# CL 82:7

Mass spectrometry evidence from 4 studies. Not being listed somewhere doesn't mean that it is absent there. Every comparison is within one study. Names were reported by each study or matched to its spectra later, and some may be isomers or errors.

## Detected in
A375 cells (Homo sapiens); 1 study
MIA PaCa-2 cells (Homo sapiens); 1 study
kidney (Mus musculus); 1 study

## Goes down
left supraspinatus muscle of rats | 10 days after rotator cuff tear vs before tear | 1.9x (n=5)
left supraspinatus muscle of rats | 30 days after rotator cuff tear vs before tear | 1.7x (n=5)
left supraspinatus muscle of rats | 60 days after rotator cuff tear vs before tear | 2.1x (n=5)